# VIT_07s0005g04970 (NADH dehydrogenase [ubiquinone] 1 alpha subcomplex subunit 13) in Vitis vinifera [A5ASQ0]

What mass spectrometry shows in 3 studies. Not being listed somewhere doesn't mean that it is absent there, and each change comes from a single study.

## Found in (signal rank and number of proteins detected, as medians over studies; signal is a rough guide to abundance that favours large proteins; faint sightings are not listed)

leaf petiole (Vitis vinifera with Grapevine red blotch virus) | no. 1100 of 4000 (1 study)
leaf petiole | no. 1000 of 3900 (1 study)
berry skin (Vitis vinifera with Vitis berlandieri with Vitis riparia) | no. 640 of 1000 (1 study)

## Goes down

berry mesocarp of Niagara Rosada grapevine; veraison vs pre-veraison: 1.5× (n=3)
berry mesocarp of Niagara Rosada grapevine; post-veraison vs pre-veraison: 3.5× (n=3)
berry mesocarp of Niagara Rosada grapevine; post-veraison vs veraison: 2× (n=3)